# Ubiquitin-conjugating enzyme E2 variant 3 (UEVLD), Homo sapiens [Q8IX04] (entries 1 to 155 of 311)

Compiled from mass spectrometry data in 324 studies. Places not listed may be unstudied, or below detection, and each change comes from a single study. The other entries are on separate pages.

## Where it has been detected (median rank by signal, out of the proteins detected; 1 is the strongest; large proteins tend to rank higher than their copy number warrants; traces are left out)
LGG275 astrocytoma cells | no. 1400 of 5300 (1 study)
glioma stem cells | no. 1700 of 8500 (2 studies, 990 to 2500)
KM12 cells | no. 1300 of 4300 (1 study)
medulloblastoma | no. 1800 of 7200 (1 study)
A549 cells (Homo sapiens with Simian adenovirus Y25 with Severe acute respiratory syndrome coronavirus 2) | no. 1700 of 6400 (1 study)
urine | no. 850 of 1500 (2 studies, 550 to 1200)
cancer cell lines | no. 2100 of 6600 (1 study)
hTERT RPE-1 cells | no. 2300 of 7800 (2 studies, 1200 to 3500)
MCF7 and T47D cells | no. 2300 of 7400 (1 study)
soleus muscle | no. 1800 of 4700 (2 studies, 1500 to 2100)
placenta barrier model | no. 2300 of 7000 (1 study)
SK-BR-3 cells | no. 2200 of 5600 (1 study)
BT-549 cells | no. 2000 of 4800 (1 study)
mammary epithelial and breast cancer cell lines | no. 1900 of 4300 (1 study)
skeletal muscle | no. 2000 of 4900 (2 studies, 1200 to 2900)
LM2 cells | no. 2500 of 7400 (1 study)
NCI-H1568 cells | no. 2600 of 7200 (1 study)
MDA-MB-231-LM2 cells | no. 2300 of 5600 (1 study)
organotypic epidermis | no. 2600 of 6700 (1 study)
Hs 578T cells | no. 2300 of 5500 (1 study)
T-REx-293 cells | no. 2700 of 7100 (2 studies, 2300 to 3000)
BJ fibroblasts | no. 1600 of 2500 (1 study)
iPSC-derived astrocytes (Homo sapiens with JC polyomavirus) | no. 2800 of 7600 (1 study)
T47D cells | no. 2400 of 5600 (3 studies, 1900 to 4500)
myocardium | no. 2500 of 6000 (1 study)
TIG-3 cells | no. 2700 of 6700 (1 study)
LS180 cells | no. 3400 of 11000 (1 study)
bronchial epithelial cells (Homo sapiens with Severe acute respiratory syndrome coronavirus 2) | no. 2400 of 5400 (1 study)
lung | no. 3300 of 9800 (2 studies, 2000 to 4600)
Caco-2 cells | no. 2600 of 6300 (2 studies, 1700 to 3600)
SW1463 cells | no. 3100 of 8600 (1 study)
blood neutrophils | no. 2200 of 4300 (4 studies, 660 to 2700)
MRC-5 cells | no. 2600 of 5900 (1 study)
MRC-5 cells (Homo sapiens with Simian adenovirus Y25 with Severe acute respiratory syndrome coronavirus 2) | no. 2600 of 5900 (1 study)
fibroblasts (Homo sapiens with Human betaherpesvirus 5) | no. 2900 of 6900 (1 study)
CD8+ CAR-T cells | no. 2800 of 6400 (1 study)
BT-474 cells | no. 2700 of 5800 (4 studies, 1900 to 5200)
bronchial epithelial cells | no. 2600 of 5500 (1 study)
iPSC-derived microglia | no. 2900 of 6700 (2 studies, 2100 to 3600)
SK-MEL-28 cells | no. 3700 of 11000 (1 study)
bronchial epithelial cells (Homo sapiens with Severe acute respiratory syndrome-related coronavirus) | no. 2600 of 5400 (1 study)
HFFF-TERT fibroblasts (Homo sapiens with human cytomegalovirus) | no. 2700 of 5800 (1 study)
SNU-387 cells | no. 2800 of 6300 (2 studies, 770 to 4900)
fibroblasts (Homo sapiens with human cytomegalovirus) | no. 2900 of 6600 (1 study)
Calu-3 cells (Homo sapiens with Severe acute respiratory syndrome coronavirus 2) | no. 3100 of 7400 (3 studies, 3000 to 4000)
skeletal muscle fibers | no. 2100 of 3200 (1 study)
neutrophils | no. 2300 of 3900 (2 studies, 1700 to 2900)
fibroblasts | no. 3100 of 7000 (4 studies, 1800 to 5000)
HCCLM3 cells | no. 2800 of 5800 (1 study)
cultured adipocytes | no. 2900 of 6000 (1 study)
microglia | no. 3200 of 7200 (1 study)
1321N1 cells | no. 3900 of 11000 (1 study)
melanoma cells | no. 3300 of 7400 (1 study)
stratum corneum | no. 2300 of 3500 (1 study)
ovarian clear cell carcinoma cells | no. 3000 of 6100 (1 study)
cancer-associated fibroblasts | no. 3200 of 6700 (2 studies, 2200 to 4300)
K029A cells | no. 3200 of 6600 (1 study)
dental pulp stem cells | no. 2600 of 4400 (1 study)
monocyte-derived mature dendritic cells | no. 2500 of 3900 (1 study)
colorectal cancer organoids | no. 3200 of 6400 (1 study)
MEL202 R625G-DEG cells | no. 3500 of 7900 (1 study)
MCF10A cells | no. 3400 of 7300 (4 studies, 2900 to 5800)
dermal microvascular endothelial cells | no. 3200 of 6500 (1 study)
HMC3 cells | no. 3600 of 8200 (1 study)
skin organoid epidermis | no. 3400 of 7100 (1 study)
A549 cells | no. 3400 of 7100 (18 studies, middle half 2800 to 3800)
mature monocyte-derived dendritic cells (Homo sapiens with human herpesvirus 2) | no. 2500 of 3800 (1 study)
monocyte-derived mature dendritic cells (Homo sapiens with Human alphaherpesvirus 1) | no. 2500 of 3900 (1 study)
HFFF-TERT fibroblasts (Homo sapiens with Vaccinia virus) | no. 3400 of 6900 (2 studies, 2900 to 3800)
epidermis of skin equivalent | no. 2400 of 3700 (1 study)
BLM cells | no. 3600 of 7700 (1 study)
THP-1 macrophages (Homo sapiens with Vaccinia virus) | no. 3400 of 7200 (1 study)
NCI-H660 cells | no. 3900 of 9500 (1 study)
urothelial cells (Homo sapiens with BK polyomavirus) | no. 3500 of 7500 (1 study)
HaCaT cells | no. 3700 of 8400 (3 studies, 3300 to 3700)
gingival fibroblasts (Homo sapiens with Human alphaherpesvirus 1) | no. 2900 of 5200 (1 study)
N/TERT keratinocytes | no. 2800 of 4700 (1 study)
BJ-5ta cells | no. 3300 of 6400 (1 study)
LS1034 cells | no. 3600 of 7900 (1 study)
prostate cancer cells | no. 4000 of 9600 (1 study)
kidney tubular epithelial cells | no. 3900 of 9200 (1 study)
urothelial cells | no. 3500 of 7500 (1 study)
DLD-1 cells | no. 3900 of 8900 (3 studies, 3100 to 5300)
HFFF-TERT fibroblasts | no. 3400 of 6900 (2 studies, 2900 to 3900)
renal proximal tubular epithelial cells (Homo sapiens with BK polyomavirus) | no. 3600 of 7500 (1 study)
EGI-1 cells | no. 3100 of 5800 (1 study)
THP-1 macrophages | no. 3500 of 7100 (1 study)
MDA-MB-415 cells | no. 2600 of 4000 (1 study)
OECM-1 cells | no. 3400 of 6700 (1 study)
renal proximal tubular epithelial cells | no. 3600 of 7500 (1 study)
vertebra bone marrow | no. 3100 of 5400 (1 study)
subcutaneous adipose tissue | no. 2600 of 3900 (1 study)
mesenchymal stem cells | no. 3500 of 6900 (2 studies, 3400 to 3500)
intestinal organoid monolayers (Homo sapiens with microbial community) | no. 3300 of 6300 (1 study)
SK-MEL-2 cells | no. 3400 of 6600 (1 study)
mature monocyte-derived dendritic cells (Homo sapiens with human herpesvirus 1) | no. 2600 of 3800 (1 study)
cortical organoids | no. 2900 of 4800 (1 study)
Calu-3 cells | no. 3600 of 7400 (2 studies, 2900 to 4300)
Caco-2 cells (Homo sapiens with Severe acute respiratory syndrome coronavirus 2) | no. 3300 of 6300 (2 studies, 3100 to 3600)
GP2d cells | no. 3300 of 6200 (1 study)
U-87 MG cells | no. 3800 of 7900 (2 studies, 3100 to 4400)
MM.1S cells | no. 3900 of 8300 (1 study)
meibomian gland carcinoma cells | no. 2600 of 3800 (1 study)
patient-derived tumoroids | no. 3500 of 6600 (1 study)
LNCaP AI cells | no. 3500 of 6700 (1 study)
WM239A cells | no. 3600 of 7200 (1 study)
prostate cancer organoids | no. 3600 of 7100 (1 study)
lymphoma cell lines | no. 4100 of 9100 (1 study)
GAMG cells | no. 3600 of 7000 (2 studies, 3500 to 3700)
monocyte-derived macrophages | no. 3300 of 5800 (3 studies, 3100 to 3600)
iPSC-derived macrophages | no. 4200 of 9100 (1 study)
SK-OV-3 cells | no. 3100 of 4900 (2 studies, 3000 to 3100)
THP-1 cells | no. 3400 of 5900 (1 study)
LNCaP cells | no. 3600 of 6600 (3 studies, 3500 to 4500)
NCI-H2030 cells | no. 3500 of 6200 (1 study)
DU145 cells | no. 3400 of 6000 (1 study)
MCF7 cells | no. 3700 of 7000 (10 studies, middle half 3000 to 4200)
A549 cells (Homo sapiens with Influenza A virus) | no. 3300 of 5600 (3 studies, 3100 to 3700)
SUM159PT cells | no. 3300 of 5600 (3 studies, 2600 to 3900)
HaCaT cells (Homo sapiens with Human alphaherpesvirus 1) | no. 3600 of 6600 (1 study)
frontal cortex | no. 2900 of 4100 (1 study)
pelvis bone marrow | no. 3300 of 5500 (1 study)
glioblastoma cells | no. 3800 of 7200 (3 studies, 3800 to 5100)
EA.hy926 cells | no. 4000 of 7900 (2 studies, 3300 to 4700)
brain | no. 3600 of 6300 (1 study)
substantia nigra | no. 3300 of 5200 (1 study)
lung endothelial cells | no. 4200 of 8500 (1 study)
OV81.2 cells | no. 3900 of 7200 (1 study)
U2OS cells | no. 3900 of 7400 (7 studies, 3100 to 4800)
HT-29 cells | no. 4400 of 9100 (3 studies, 2900 to 5000)
kidney endothelial cells | no. 4200 of 8500 (1 study)
HFFF-TERT fibroblasts (Homo sapiens with Human betaherpesvirus 5) | no. 3800 of 7000 (2 studies, 3700 to 3900)
PC-3 cells | no. 4000 of 7500 (5 studies, 3400 to 4500)
fibroblasts (Homo sapiens with Murine respirovirus) | no. 3900 of 7300 (1 study)
A431 cells | no. 4100 of 7900 (1 study)
A549-ACE2 cells (Homo sapiens with Severe acute respiratory syndrome coronavirus 2) | no. 3500 of 5700 (1 study)
NIH:OVCAR-3 cells | no. 3200 of 4900 (1 study)
lentoid bodies | no. 4300 of 8700 (1 study)
HFFF2 cells (Homo sapiens with Human betaherpesvirus 5) | no. 3800 of 6800 (1 study)
sperm | no. 3800 of 6800 (2 studies, 2200 to 5500)
Panc-1 cells | no. 3800 of 6600 (5 studies, 3000 to 4200)
brain endothelial cells | no. 4300 of 8500 (1 study)
A549 cells (Homo sapiens with Influenza B virus) | no. 3400 of 5300 (1 study)
skin | no. 3200 of 4800 (3 studies, 2200 to 3700)
cardiac endothelial cells | no. 4300 of 8400 (1 study)
MDA-MB-468 cells | no. 4300 of 8200 (2 studies, 3100 to 5400)
HCT116 cells | no. 4400 of 8800 (4 studies, 3300 to 5300)
HFFF2 cells | no. 3900 of 6700 (1 study)
white matter | no. 3900 of 6900 (1 study)
BT-20 cells | no. 4300 of 8100 (1 study)
synovial membrane | no. 4000 of 7000 (1 study)
liver metastasis | no. 4000 of 7000 (1 study)
MIA PaCa-2 cells | no. 4200 of 7800 (2 studies, 3800 to 4600)
1BR3-hTERT cells | no. 4100 of 7400 (1 study)
left ventricle | no. 3800 of 6200 (3 studies, 3500 to 4100)